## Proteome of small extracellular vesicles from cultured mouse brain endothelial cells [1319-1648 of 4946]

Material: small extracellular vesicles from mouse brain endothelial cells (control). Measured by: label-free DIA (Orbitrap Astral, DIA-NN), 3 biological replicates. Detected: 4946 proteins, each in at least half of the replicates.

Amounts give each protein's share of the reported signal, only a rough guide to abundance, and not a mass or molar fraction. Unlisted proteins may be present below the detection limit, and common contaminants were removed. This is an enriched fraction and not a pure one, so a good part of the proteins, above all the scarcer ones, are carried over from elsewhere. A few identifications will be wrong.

Rank	Gene name	Protein	Amount (ppm)	Detected in	Known location
1319	Phb2	Prohibitin-2	110	3/3	mitochondrion and cytoplasm
1320	Cbr3	Carbonyl reductase [NADPH] 3	110	3/3	cytoplasm
1321	Ctdp1	RNA polymerase II subunit A C-terminal domain phosphatase	110	3/3	nucleus and cytoplasm
1322	Rpl38	Large ribosomal subunit protein eL38	110	3/3	cytoplasm
1323	U2surp	U2 snRNP-associated SURP motif-containing protein	110	3/3	nucleus
1324	Acot7	Cytosolic acyl coenzyme A thioester hydrolase	110	3/3	cytoplasm and cytosol
1325	Tmem176b	Transmembrane protein 176B	110	3/3	nucleus
1326	Psmd8	26S proteasome non-ATPase regulatory subunit 8	110	3/3	
1327	Nmt1	Glycylpeptide N-tetradecanoyltransferase 1	110	3/3	cytoplasm and cytosol
1328	Kdm2a	Lysine-specific demethylase 2A	110	3/3	nucleus and nucleoplasm
1329	Cdk11b	Cyclin-dependent kinase 11B	110	3/3	
1330	Exoc3	Exocyst complex component 3	110	3/3	cytoplasm and perinuclear region
1331	Plcg2	1-phosphatidylinositol 4,5-bisphosphate phosphodiesterase gamma-2	110	3/3	membrane raft
1332	Snx6	Sorting nexin-6	110	3/3	early endosome membrane and cytoplasmic vesicle
1333	Psmd5	26S proteasome non-ATPase regulatory subunit 5	110	3/3	
1334	Gstz1	Maleylacetoacetate isomerase	110	3/3	cytoplasm
1335	Hsd17b10	3-hydroxyacyl-CoA dehydrogenase type-2	110	3/3	mitochondrion
1336	Pus10	tRNA pseudouridine synthase Pus10	110	3/3	nucleus and cytoplasm
1337	Fubp1	Far upstream element-binding protein 1	110	3/3	nucleus
1338	Tubgcp2	Gamma-tubulin complex component 2	110	3/3	cytoplasm and cytoskeleton
1339	Ccdc93	Coiled-coil domain-containing protein 93	110	3/3	early endosome
1340	Vps37c	Vacuolar protein sorting-associated protein 37C	110	3/3	late endosome membrane
1341	Cdc42bpb	Serine/threonine-protein kinase MRCK beta	110	3/3	cytoplasm and cell membrane
1342	Glrx3	Glutaredoxin-3	110	3/3	cytoplasm and cytosol
1343	Eif2b3	Translation initiation factor eIF2B subunit gamma	110	3/3	
1344	Niban2	Protein Niban 2	110	3/3	cytoplasm and cytosol
1345	Dlg1	Disks large homolog 1	110	3/3	cell membrane and basolateral cell membrane
1346	Uso1	General vesicular transport factor p115	110	3/3	cytoplasm and cytosol
1347	Eif2b2	Translation initiation factor eIF2B subunit beta	110	3/3	cytoplasm and cytosol
1348	Rpl23a	Large ribosomal subunit protein uL23	110	3/3	cytoplasm and nucleus
1349	Snx17	Sorting nexin-17	110	3/3	cytoplasm and early endosome
1350	Osbpl9	Oxysterol-binding protein-related protein 9	100	3/3	late endosome membrane and Golgi
1351	Gmps	GMP synthase [glutamine-hydrolyzing]	100	3/3	cytoplasm and cytosol
1352	Mthfd2	Bifunctional methylenetetrahydrofolate dehydrogenase/cyclohydrolase, mitochondrial	100	3/3	mitochondrion
1353	Hdac2	Histone deacetylase 2	100	3/3	nucleus and cytoplasm
1354	Lnpep	Leucyl-cystinyl aminopeptidase	100	3/3	cell membrane and endomembrane system
1355	Pmpca	Mitochondrial-processing peptidase subunit alpha	100	3/3	mitochondrion
1356	Ass1	Argininosuccinate synthase	100	3/3	cytoplasm and cytosol
1357	Kpna2	Importin subunit alpha-1	100	3/3	cytoplasm and nucleus
1358	Myo6	Unconventional myosin-VI	100	3/3	Golgi and nucleus
1359	Eif4g1	Eukaryotic translation initiation factor 4 gamma 1	100	3/3	cytoplasm and nucleus
1360	Smarcd2	SWI/SNF-related matrix-associated actin-dependent regulator of chromatin subfamily D member 2	100	3/3	nucleus
1361	Mtpn	Myotrophin	100	3/3	cytoplasm and nucleus
1362	Get4	Golgi to ER traffic protein 4 homolog	100	3/3	cytoplasm and cytosol
1363	Pds5a	Sister chromatid cohesion protein PDS5 homolog A	100	3/3	nucleus
1364	Pck2	Phosphoenolpyruvate carboxykinase [GTP], mitochondrial	100	3/3	mitochondrion
1365	Rap2c	Ras-related protein Rap-2c	100	3/3	cytoplasm and recycling endosome membrane
1366	Cep55	Centrosomal protein of 55 kDa	100	3/3	cytoplasm and cytoskeleton
1367	Wdr48	WD repeat-containing protein 48	100	3/3	nucleus and cytoplasm
1368	Ddb1	DNA damage-binding protein 1	100	3/3	cytoplasm and nucleus
1369	H1-0	Histone H1.0	100	3/3	nucleus and chromosome
1370	Dnmt1	DNA (cytosine-5)-methyltransferase 1	100	3/3	nucleus and cytoplasm
1371	Hsd17b4	Peroxisomal multifunctional enzyme type 2	100	3/3	peroxisome
1372	Cp	Ceruloplasmin	100	3/3	secreted
1373	Ptprs	Receptor-type tyrosine-protein phosphatase S	100	3/3	cell membrane and cell projection
1374	Pgpep1	Pyroglutamyl-peptidase 1	100	3/3	cytoplasm
1375	Piezo1	Piezo-type mechanosensitive ion channel component 1	100	3/3	endoplasmic reticulum and cell membrane
1376	Wdhd1	WD repeat and HMG-box DNA-binding protein 1	100	3/3	nucleus and nucleoplasm
1377	Adam17	Disintegrin and metalloproteinase domain-containing protein 17	100	3/3	cell membrane and secreted
1378	Il17ra	Interleukin-17 receptor A	100	3/3	cell membrane
1379	Atp6v1h	V-type proton ATPase subunit H	100	3/3	cytoplasmic vesicle and clathrin-coated vesicle membrane
1380	Prpf6	Pre-mRNA-processing factor 6	100	3/3	nucleus and nucleoplasm
1381	Mrto4	mRNA turnover protein 4 homolog	100	3/3	nucleus and nucleolus
1382	Eif3i	Eukaryotic translation initiation factor 3 subunit I	100	3/3	cytoplasm
1383	Atl3	Atlastin-3	100	3/3	endoplasmic reticulum
1384	Ganab	Neutral alpha-glucosidase AB	100	3/3	endoplasmic reticulum and Golgi
1385	Sh3kbp1	SH3 domain-containing kinase-binding protein 1	100	3/3	cytoplasm and cytoskeleton
1386	Nrp1	Neuropilin-1	100	3/3	mitochondrion and cell membrane
1387	Ptpn14	Tyrosine-protein phosphatase non-receptor type 14	100	3/3	cytoplasm and cytoskeleton
1388	Clasp1	CLIP-associating protein 1	100	3/3	cytoplasm and cytoskeleton
1389	Npc1	NPC intracellular cholesterol transporter 1	100	3/3	late endosome membrane and lysosome
1390	Lmna	Prelamin-A/C	100	3/3	nucleus and nucleoplasm
1391	Rfc4	Replication factor C subunit 4	100	3/3	nucleus
1392	Akr7a2	Aflatoxin B1 aldehyde reductase member 2	100	3/3	mitochondrion and Golgi
1393	Aldh7a1	Alpha-aminoadipic semialdehyde dehydrogenase	100	3/3	cytoplasm and cytosol
1394	Tcn2	Transcobalamin-2	100	3/3	secreted
1395	Ntmt1	N-terminal Xaa-Pro-Lys N-methyltransferase 1	100	3/3	nucleus
1396	Pgrmc2	Membrane-associated progesterone receptor component 2	100	3/3	membrane and nucleus
1397	Fmod	Fibromodulin	100	3/3	secreted and extracellular space
1398	Adh5	Alcohol dehydrogenase class-3	100	3/3	cytoplasm
1399	Mdh1	Malate dehydrogenase, cytoplasmic	100	3/3	cytoplasm and cytosol
1400	Chic2	Cysteine-rich hydrophobic domain-containing protein 2	100	3/3	membrane and Golgi
1401	Ppp2r5a	Serine/threonine-protein phosphatase 2A 56 kDa regulatory subunit alpha isoform	100	3/3	cytoplasm and nucleus
1402	Por	NADPH--cytochrome P450 reductase	100	3/3	endoplasmic reticulum
1403	Arhgef40	Rho guanine nucleotide exchange factor 40	100	3/3	cytoplasm
1404	Tnc	Tenascin	100	3/3	secreted and extracellular space
1405	Lamtor5	Ragulator complex protein LAMTOR5	100	3/3	lysosome and cytoplasm
1406	Mre11	Double-strand break repair protein MRE11	100	3/3	nucleus and chromosome
1407	Sec31a	Protein transport protein Sec31A	100	3/3	cytoplasm and cytoplasmic vesicle
1408	Rasa3	Ras GTPase-activating protein 3	100	3/3	
1409	Ctla2a	Protein CTLA-2-alpha	100	3/3	secreted
1410	Naca	Nascent polypeptide-associated complex subunit alpha, muscle-specific form	100	3/3	cytoplasm and nucleus
1411	Pus7	Pseudouridylate synthase 7 homolog	100	3/3	nucleus
1412	Lcat	Phosphatidylcholine-sterol acyltransferase	100	3/3	secreted
1413	Cfl2	Cofilin-2	100	3/3	nucleus and cytoplasm
1414	Atp6v1c1	V-type proton ATPase subunit C 1	100	3/3	cytoplasmic vesicle and secretory vesicle
1415	Haao	3-hydroxyanthranilate 3,4-dioxygenase	99	3/3	cytoplasm and cytosol
1416	Gng2	Guanine nucleotide-binding protein G(I)/G(S)/G(O) subunit gamma-2	99	3/3	cell membrane
1417	Ube2n	Ubiquitin-conjugating enzyme E2 N	99	3/3	nucleus and cytoplasm
1418	Fbl	rRNA 2'-O-methyltransferase fibrillarin	99	3/3	nucleus and nucleolus
1419	Smarcc2	SWI/SNF complex subunit SMARCC2	99	3/3	nucleus
1420	Isg15	Ubiquitin-like protein ISG15	99	3/3	cytoplasm and secreted
1421	Dcaf7	DDB1- and CUL4-associated factor 7	99	3/3	cytoplasm and nucleus
1422	Dctpp1	dCTP pyrophosphatase 1	99	3/3	cytoplasm and cytosol
1423	Cotl1	Coactosin-like protein	99	3/3	cytoplasm and cytoskeleton
1424	Snx5	Sorting nexin-5	99	3/3	endosome and early endosome
1425	Rab27b	Ras-related protein Rab-27B	99	3/3	membrane and late endosome
1426	Bst1	ADP-ribosyl cyclase/cyclic ADP-ribose hydrolase 2	99	3/3	cell membrane
1427	Ecscr	Endothelial cell-specific chemotaxis regulator	99	3/3	cell membrane and cytoplasm
1428	Otub1	Ubiquitin thioesterase OTUB1	99	3/3	cytoplasm
1429	Vps35l	VPS35 endosomal protein-sorting factor-like	99	3/3	membrane and endosome
1430	Dhrs7b	Dehydrogenase/reductase SDR family member 7B	99	3/3	endoplasmic reticulum
1431	Ube2l3	Ubiquitin-conjugating enzyme E2 L3	99	3/3	nucleus and cytoplasm
1432	Ppip5k2	Inositol hexakisphosphate and diphosphoinositol-pentakisphosphate kinase 2	99	3/3	cytoplasm and cytosol
1433	Cops7a	COP9 signalosome complex subunit 7a	99	3/3	cytoplasm and nucleus
1434	Srp68	Signal recognition particle subunit SRP68	98	3/3	cytoplasm and nucleus
1435	Pacs1	Phosphofurin acidic cluster sorting protein 1	98	3/3	Golgi
1436	Hmgcs1	Hydroxymethylglutaryl-CoA synthase, cytoplasmic	98	3/3	cytoplasm
1437	Vps37a	Vacuolar protein sorting-associated protein 37A	98	2/3	late endosome membrane and nucleus
1438	Taok3	Serine/threonine-protein kinase TAO3	98	3/3	cytoplasm and cell membrane
1439	Zc3hav1	Zinc finger CCCH-type antiviral protein 1	98	3/3	cytoplasm and nucleus
1440	Ephb4	Ephrin type-B receptor 4	98	3/3	cell membrane
1441	Rragc	Ras-related GTP-binding protein C	98	3/3	cytoplasm and nucleus
1442	Aurkb	Aurora kinase B	98	3/3	nucleus and chromosome
1443	Col1a1	Collagen alpha-1(I) chain	98	3/3	secreted and extracellular space
1444	Nploc4	Nuclear protein localization protein 4 homolog	98	3/3	cytoplasm and cytosol
1445	Eif4a3	Eukaryotic initiation factor 4A-III	98	3/3	nucleus and cytoplasm
1446	Rpl27	Large ribosomal subunit protein eL27	98	3/3	cytoplasm and cytosol
1447	Vps26a	Vacuolar protein sorting-associated protein 26A	98	3/3	cytoplasm and endosome membrane
1448	Fyn	Tyrosine-protein kinase Fyn	97	3/3	cytoplasm and nucleus
1449	Septin11	Septin-11	97	3/3	cytoplasm and cytoskeleton
1450	Pcyt1a	Choline-phosphate cytidylyltransferase A	97	3/3	cytoplasm and cytosol
1451	Cltb	Clathrin light chain B	97	3/3	cytoplasmic vesicle membrane and membrane
1452	Palld	Palladin	97	3/3	cytoplasm and cytoskeleton
1453	Hsph1	Heat shock protein 105 kDa	97	3/3	cytoplasm and nucleus
1454	Pdia6	Protein disulfide-isomerase A6	97	3/3	endoplasmic reticulum and cell membrane
1455	Ppib	Peptidyl-prolyl cis-trans isomerase B	97	3/3	endoplasmic reticulum and melanosome
1456	Ybx1	Y-box-binding protein 1	97	3/3	cytoplasm and nucleus
1457	Stub1	E3 ubiquitin-protein ligase CHIP	96	3/3	cytoplasm and nucleus
1458	Khsrp	Far upstream element-binding protein 2	96	3/3	nucleus and cytoplasm
1459	Nherf2	Na(+)/H(+) exchange regulatory cofactor NHE-RF2	96	3/3	endomembrane system and nucleus
1460	Hprt1	Hypoxanthine-guanine phosphoribosyltransferase	96	3/3	cytoplasm
1461	Smap1	Stromal membrane-associated protein 1	96	3/3	cell membrane
1462	Napa	Alpha-soluble NSF attachment protein	96	3/3	cell membrane
1463	Strap	Serine-threonine kinase receptor-associated protein	96	3/3	cytoplasm and nucleus
1464	Csnk2b	Casein kinase II subunit beta	96	3/3	nucleus
1465	Ap2s1	AP-2 complex subunit sigma	96	3/3	cell membrane and membrane
1466	Pdk3	[Pyruvate dehydrogenase (acetyl-transferring)] kinase isozyme 3, mitochondrial	95	3/3	mitochondrion
1467	Nde1	Nuclear distribution protein nudE homolog 1	95	3/3	cytoplasm and cytoskeleton
1468	Mapre2	Microtubule-associated protein RP/EB family member 2	95	3/3	cytoplasm and cytoskeleton
1469	Acsf2	Medium-chain acyl-CoA ligase ACSF2, mitochondrial	95	3/3	mitochondrion
1470	Hmgb1	High mobility group protein B1	95	3/3	nucleus and cytoplasm
1471	Bmp1	Bone morphogenetic protein 1	95	3/3	Golgi and secreted
1472	Nutf2	Nuclear transport factor 2	95	3/3	cytoplasm and cytosol
1473	Vti1a	Vesicle transport through interaction with t-SNAREs homolog 1A	95	3/3	Golgi
1474	Ago2	Protein argonaute-2	94	3/3	cytoplasm and p-body
1475	F8	Coagulation factor VIII	94	3/3	secreted and extracellular space
1476	G6pdx	Glucose-6-phosphate 1-dehydrogenase X	94	3/3	cytoplasm and cytosol
1477	Notch4	Neurogenic locus notch homolog protein 4	94	3/3	cell membrane and nucleus
1478	Gart	Trifunctional purine biosynthetic protein adenosine-3	94	3/3	
1479	Carhsp1	Calcium-regulated heat stable protein 1	94	3/3	cytoplasm and p-body
1480	Fstl1	Follistatin-related protein 1	94	3/3	secreted
1481	Slc43a3	Equilibrative nucleobase transporter 1	94	3/3	basolateral cell membrane
1482	Dhx38	RNA helicase	94	3/3	
1483	Akr1e2	1,5-anhydro-D-fructose reductase	94	3/3	cytoplasm
1484	Slc12a7	Solute carrier family 12 member 7	93	3/3	cell membrane
1485	Sh3gl1	Endophilin-A2	93	3/3	cytoplasm and early endosome membrane
1486	Wdfy3	WD repeat and FYVE domain-containing protein 3	93	3/3	nucleus and cytoplasm
1487	Ric8a	Chaperone Ric-8A	93	3/3	cytoplasm and cell cortex
1488	Anapc5	Anaphase-promoting complex subunit 5	93	3/3	nucleus and cytoplasm
1489	Slc7a5	Large neutral amino acids transporter small subunit 1	93	3/3	apical cell membrane and cell membrane
1490	Pes1	Pescadillo homolog	93	3/3	nucleus and nucleolus
1491	Gnl1	Guanine nucleotide-binding protein-like 1	92	3/3	
1492	Cdk5rap3	CDK5 regulatory subunit-associated protein 3	92	3/3	endoplasmic reticulum and cytoplasm
1493	Becn1	Beclin-1	92	3/3	cytoplasm and Golgi
1494	Gls	Glutaminase kidney isoform, mitochondrial	92	3/3	mitochondrion and cytoplasm
1495	Elmo1	Engulfment and cell motility protein 1	92	3/3	cytoplasm and cell membrane
1496	Dab2	Disabled homolog 2	92	3/3	cytoplasmic vesicle and clathrin-coated vesicle membrane
1497	Lrrc59	Leucine-rich repeat-containing protein 59	92	3/3	microsome membrane and endoplasmic reticulum
1498	Cemip	Cell migration-inducing and hyaluronan-binding protein	92	3/3	nucleus and cytoplasm
1499	Impdh1	Inosine-5'-monophosphate dehydrogenase 1	92	3/3	cytoplasm and nucleus
1500	Arhgap29	Rho GTPase-activating protein 29	92	3/3	
1501	Eif4g2	Eukaryotic translation initiation factor 4 gamma 2	92	3/3	
1502	Myo9b	Unconventional myosin-IXb	92	3/3	cytoplasm and cell cortex
1503	Ipo9	Importin-9	92	3/3	cytoplasm and nucleus
1504	Pakap	PALM2-AKAP2 fusion protein	92	3/3	apical cell membrane
1505	Dst	Dystonin	92	3/3	cytoplasm and cytoskeleton
1506	Idi1	Isopentenyl-diphosphate Delta-isomerase 1	92	3/3	peroxisome
1507	Eif2s2	Eukaryotic translation initiation factor 2 subunit 2	92	3/3	cytoplasm and cytosol
1508	Exoc3l1	Exocyst complex component 3-like protein	91	3/3	cytoplasmic vesicle and secretory vesicle
1509	Ola1	Obg-like ATPase 1	91	3/3	cytoplasm and nucleus
1510	Anapc2	Anaphase-promoting complex subunit 2	91	3/3	
1511	Clic5	Chloride intracellular channel protein 5	91	3/3	Golgi and cytoplasm
1512	Trip10	Cdc42-interacting protein 4	91	3/3	cytoplasm and cytoskeleton
1513	Magi1	Membrane-associated guanylate kinase, WW and PDZ domain-containing protein 1	91	3/3	cytoplasm and cell membrane
1514	Washc4	WASH complex subunit 4	91	3/3	early endosome
1515	Nrbp1	Nuclear receptor-binding protein	91	3/3	cytoplasm and cell cortex
1516	Mat2b	Methionine adenosyltransferase 2 subunit beta	91	3/3	
1517	Pi4ka	Phosphatidylinositol 4-kinase alpha	91	3/3	cytoplasm and cell membrane
1518	Tyms	Thymidylate synthase	91	3/3	nucleus and cytoplasm
1519	Stxbp2	Syntaxin-binding protein 2	90	3/3	
1520	Nop58	Nucleolar protein 58	90	3/3	nucleus and nucleolus
1521	Chp1	Calcineurin B homologous protein 1	90	3/3	nucleus and cytoplasm
1522	Btf3l4	Transcription factor BTF3 homolog 4	90	3/3	
1523	Tardbp	TAR DNA-binding protein 43	90	3/3	nucleus and cytoplasm
1524	Rrp12	RRP12-like protein	90	3/3	nucleus and nucleolus
1525	Nampt	Nicotinamide phosphoribosyltransferase	90	3/3	nucleus and cytoplasm
1526	Brox	BRO1 domain-containing protein BROX	90	3/3	nucleus
1527	Map7d1	MAP7 domain-containing protein 1	90	3/3	cytoplasm and cytoskeleton
1528	Chmp2a	Charged multivesicular body protein 2a	89	3/3	late endosome membrane and cytoplasm
1529	Ythdc2	3'-5' RNA helicase YTHDC2	89	3/3	cytoplasm and perinuclear region
1530	Kars1	Lysine--tRNA ligase	89	3/3	cytoplasm and cytosol
1531	Gapvd1	GTPase-activating protein and VPS9 domain-containing protein 1	89	3/3	membrane and endosome
1532	Uba2	SUMO-activating enzyme subunit 2	89	3/3	cytoplasm and nucleus
1533	Gbe1	1,4-alpha-glucan-branching enzyme	89	3/3	
1534	Pdia4	Protein disulfide-isomerase A4	89	3/3	endoplasmic reticulum and melanosome
1535	Rps28	Small ribosomal subunit protein eS28	89	3/3	cytoplasm and cytosol
1536	B4gat1	Beta-1,4-glucuronyltransferase 1	89	3/3	Golgi
1537	Gpnmb	Transmembrane glycoprotein NMB	89	3/3	cell membrane and melanosome membrane
1538	H1-5	Histone H1.5	89	3/3	nucleus and chromosome
1539	Tspan7	Tetraspanin-7	89	3/3	membrane
1540	Trappc4	Trafficking protein particle complex subunit 4	88	3/3	postsynaptic cell membrane and Golgi
1541	Kif13b	Kinesin family member 13B	88	3/3	
1542	Atp5pf	ATP synthase peripheral stalk subunit F6, mitochondrial	88	3/3	mitochondrion
1543	Sirpa	Tyrosine-protein phosphatase non-receptor type substrate 1	88	3/3	membrane
1544	Eif2b5	Translation initiation factor eIF2B subunit epsilon	88	3/3	cytoplasm and cytosol
1545	Capza2	F-actin-capping protein subunit alpha-2	88	3/3	
1546	Med14	Mediator of RNA polymerase II transcription subunit 14	88	3/3	nucleus
1547	Cdc37	Hsp90 co-chaperone Cdc37	88	3/3	cytoplasm
1548	Cdh11	Cadherin-11	88	3/3	cell membrane
1549	Pros1	Vitamin K-dependent protein S	88	3/3	secreted
1550	Blvrb	Flavin reductase (NADPH)	87	3/3	cytoplasm
1551	Pacsin3	Protein kinase C and casein kinase II substrate protein 3	87	3/3	cytoplasm and cell membrane
1552	Agap3	Arf-GAP with GTPase, ANK repeat and PH domain-containing protein 3	87	3/3	cytoplasm
1553	Snap23	Synaptosomal-associated protein 23	87	3/3	cell membrane and synapse
1554	Golga7	Golgin subfamily A member 7	87	3/3	Golgi
1555	Pter	N-acetyltaurine hydrolase	87	3/3	cytoplasm and cytosol
1556	Acadvl	Very long-chain specific acyl-CoA dehydrogenase, mitochondrial	87	3/3	mitochondrion
1557	Eefsec	Selenocysteine-specific elongation factor	87	3/3	cytoplasm and nucleus
1558	Vdac2	Non-selective voltage-gated ion channel VDAC2	87	3/3	mitochondrion and membrane
1559	Sec24a	Protein transport protein Sec24A	87	3/3	cytoplasmic vesicle and copii-coated vesicle membrane
1560	Tubg1	Tubulin gamma-1 chain	87	3/3	cytoplasm and cytoskeleton
1561	Gphn	Gephyrin	86	3/3	postsynaptic cell membrane and cell membrane
1562	Praf2	PRA1 family protein 2	86	3/3	endosome membrane
1563	Gyg1	Glycogenin-1	86	3/3	cytoplasm and nucleus
1564	Usp4	Ubiquitin carboxyl-terminal hydrolase 4	86	3/3	cytoplasm and nucleus
1565	Adss2	Adenylosuccinate synthetase isozyme 2	86	3/3	cytoplasm and mitochondrion
1566	Ccm2l	Cerebral cavernous malformations 2 protein-like	86	3/3	
1567	Lamtor3	Ragulator complex protein LAMTOR3	86	3/3	late endosome membrane
1568	Babam2	BRISC and BRCA1-A complex member 2	86	3/3	cytoplasm and nucleus
1569	Sigirr	Single Ig IL-1-related receptor	86	3/3	membrane
1570	Pik3cb	Phosphatidylinositol 4,5-bisphosphate 3-kinase catalytic subunit beta isoform	86	3/3	cytoplasm and nucleus
1571	Dock6	Dedicator of cytokinesis protein 6	86	3/3	cytoplasm and perinuclear region
1572	Bub3	Mitotic checkpoint protein BUB3	86	3/3	nucleus and chromosome
1573	Galc	Galactocerebrosidase	86	3/3	lysosome
1574	Gfpt1	Glutamine--fructose-6-phosphate aminotransferase [isomerizing] 1	85	3/3	
1575	Cul4a	Cullin-4A	85	3/3	
1576	Plvap	Plasmalemma vesicle-associated protein	85	3/3	cell membrane and membrane
1577	Col3a1	Collagen alpha-1(III) chain	85	3/3	secreted and extracellular space
1578	Elac2	Zinc phosphodiesterase ELAC protein 2	85	3/3	mitochondrion and nucleus
1579	Hmmr	Hyaluronan mediated motility receptor	85	3/3	cell surface and cytoplasm
1580	Gsk3b	Glycogen synthase kinase-3 beta	85	3/3	cytoplasm and nucleus
1581	Tyk2	Non-receptor tyrosine-protein kinase TYK2	85	3/3	
1582	Rab21	Ras-related protein Rab-21	85	3/3	endoplasmic reticulum and Golgi
1583	Itga2b	Integrin alpha-IIb	85	3/3	membrane
1584	Snx8	Sorting nexin-8	85	3/3	early endosome membrane
1585	Czib	CXXC motif containing zinc binding protein	85	3/3	
1586	Ugp2	UTP--glucose-1-phosphate uridylyltransferase	85	3/3	cytoplasm
1587	Parp10	Protein mono-ADP-ribosyltransferase PARP10	85	3/3	cytoplasm and nucleus
1588	Eno3	Beta-enolase	85	3/3	cytoplasm
1589	Chchd3	MICOS complex subunit Mic19	84	3/3	mitochondrion and cytoplasm
1590	Igsf8	Immunoglobulin superfamily member 8	84	3/3	cell membrane
1591	Sh3bgrl3	SH3 domain-binding glutamic acid-rich-like protein 3	84	3/3	cytoplasm and cytosol
1592	Polr1a	DNA-directed RNA polymerase I subunit RPA1	84	3/3	nucleus and nucleolus
1593	Pdxk	Pyridoxal kinase	84	3/3	cytoplasm and cytosol
1594	Macf1	Microtubule-actin cross-linking factor 1, isoforms 1/2/3/4	84	3/3	cytoplasm and cytoskeleton
1595	Slc25a24	Mitochondrial adenyl nucleotide antiporter SLC25A24	84	3/3	mitochondrion
1596	Oasl1	2'-5'-oligoadenylate synthase-like protein 1	84	3/3	nucleus and nucleolus
1597	Lrig1	Leucine-rich repeats and immunoglobulin-like domains protein 1	84	3/3	cell membrane
1598	Trnt1	CCA tRNA nucleotidyltransferase 1, mitochondrial	84	3/3	mitochondrion and cytoplasm
1599	Hsd17b12	Very-long-chain 3-oxoacyl-CoA reductase	84	3/3	endoplasmic reticulum
1600	Ubr5	E3 ubiquitin-protein ligase UBR5	83	3/3	nucleus and cytoplasm
1601	Tapt1	Transmembrane anterior posterior transformation protein 1	83	3/3	cytoplasm and cytoskeleton
1602	Ptpn23	Tyrosine-protein phosphatase non-receptor type 23	83	3/3	nucleus and cytoplasm
1603	Igf1r	Insulin-like growth factor 1 receptor	83	3/3	cell membrane
1604	Utp4	U3 small nucleolar RNA-associated protein 4 homolog	83	3/3	nucleus and nucleolus
1605	Mgat5	Alpha-1,6-mannosylglycoprotein 6-beta-N-acetylglucosaminyltransferase A	83	3/3	Golgi and perikaryon
1606	Bcap31	B-cell receptor-associated protein 31	83	3/3	endoplasmic reticulum
1607	Aaas	Aladin	83	3/3	nucleus and nuclear pore complex
1608	Pcolce2	Procollagen C-endopeptidase enhancer 2	83	3/3	secreted
1609	Heatr5b	HEAT repeat-containing protein 5B	83	3/3	cytoplasm and perinuclear region
1610	Coro7	Coronin-7	83	3/3	Golgi and cytoplasmic vesicle
1611	Khdrbs1	KH domain-containing, RNA-binding, signal transduction-associated protein 1	83	3/3	nucleus and cytoplasm
1612	Rin1	Ras and Rab interactor 1	83	3/3	cytoplasm and membrane
1613	Rcc1	Regulator of chromosome condensation	83	3/3	nucleus and chromosome
1614	Nfkb1	Nuclear factor NF-kappa-B p105 subunit	83	3/3	cytoplasm and nucleus
1615	Serpine1	Plasminogen activator inhibitor 1	83	3/3	secreted
1616	Prdx5	Peroxiredoxin-5, mitochondrial	83	3/3	mitochondrion and cytoplasm
1617	Sar1a	Small COPII coat GTPase SAR1A	83	3/3	endoplasmic reticulum and Golgi
1618	Podxl	Podocalyxin	82	3/3	apical cell membrane and cell projection
1619	Hyou1	Hypoxia up-regulated protein 1	82	3/3	endoplasmic reticulum
1620	Dnajb2	DnaJ homolog subfamily B member 2	82	3/3	cytoplasm and nucleus
1621	Stk3	Serine/threonine-protein kinase 3	82	3/3	cytoplasm and nucleus
1622	Tars1	Threonine--tRNA ligase 1, cytoplasmic	82	3/3	cytoplasm
1623	Exoc5	Exocyst complex component 5	82	3/3	cytoplasm and midbody
1624	Tbc1d9	TBC1 domain family member 9	82	3/3	
1625	Abcd3	ATP-binding cassette sub-family D member 3	82	3/3	peroxisome
1626	Cc2d1b	Coiled-coil and C2 domain-containing protein 1B	82	3/3	nucleus
1627	Cox5b	Cytochrome c oxidase subunit 5B, mitochondrial	82	3/3	mitochondrion
1628	Maged2	MAGE family member D2	82	3/3	
1629	Uqcrc2	Cytochrome b-c1 complex subunit 2, mitochondrial	82	3/3	mitochondrion
1630	App	Amyloid-beta precursor protein	82	3/3	cell membrane and membrane
1631	Eif2s1	Eukaryotic translation initiation factor 2 subunit 1	82	3/3	cytoplasm and stress granule
1632	Ckap4	Cytoskeleton-associated protein 4	82	3/3	endoplasmic reticulum and cell membrane
1633	Kif15	Kinesin-like protein KIF15	82	3/3	cytoplasm and cytoskeleton
1634	Hdlbp	Vigilin	82	3/3	cytoplasm and nucleus
1635	Snx2	Sorting nexin-2	81	3/3	early endosome membrane and cell projection
1636	Cmpk2	UMP-CMP kinase 2, mitochondrial	81	3/3	mitochondrion
1637	Dck	Deoxycytidine kinase	81	3/3	nucleus
1638	Acp2	Lysosomal acid phosphatase	81	3/3	lysosome
1639	Stk38	Serine/threonine-protein kinase 38	81	3/3	nucleus and cytoplasm
1640	Acadsb	Short/branched chain specific acyl-CoA dehydrogenase, mitochondrial	81	3/3	mitochondrion
1641	Epb41l2	Band 4.1-like protein 2	81	3/3	cytoplasm and cytoskeleton
1642	Atp6ap2	Renin receptor	81	3/3	endoplasmic reticulum and lysosome
1643	Psmb9	Proteasome subunit beta type-9	81	3/3	cytoplasm and nucleus
1644	Cav2	Caveolin-2	81	3/3	nucleus and cytoplasm
1645	Atp6v1b2	V-type proton ATPase subunit B, brain isoform	81	3/3	apical cell membrane and melanosome
1646	Gss	Glutathione synthetase	81	3/3	
1647	Vps37b	Vacuolar protein sorting-associated protein 37B	80	3/3	late endosome membrane
1648	C1qbp	Complement component 1 Q subcomponent-binding protein, mitochondrial	80	3/3	mitochondrion and nucleus